Title: Gallus gallus UBA5 – Ubiquitin-like modifier-activating enzyme 5

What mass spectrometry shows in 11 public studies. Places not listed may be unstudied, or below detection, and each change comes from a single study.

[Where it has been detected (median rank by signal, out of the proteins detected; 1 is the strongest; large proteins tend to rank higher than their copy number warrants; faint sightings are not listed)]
* embryonic fibroblasts	rank 980 of 2300 (1 study)
* midbrain	rank 1800 of 5800 (1 study)
* liver	rank 1400 of 3300 (2 studies, 620 to 2200)
* DF-1 cells (Gallus gallus with Infectious bursal disease virus)	rank 1600 of 2900 (1 study)
* chondrogenic micromass culture	rank 2300 of 5900 (1 study)
* DT40 cells	rank 2200 of 5100 (2 studies, 1700 to 2600)
* DF-1 cells	rank 1700 of 2800 (1 study)
* brain	rank 2800 of 6300 (1 study)
* bursa of Fabricius (Gallus gallus with Reticuloendotheliosis virus)	rank 3900 of 5600 (1 study)

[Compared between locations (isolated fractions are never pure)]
* migrasomes (trypsin) vs cell body, in Gallus gallus embryo cells: 1.5× lower (n=2)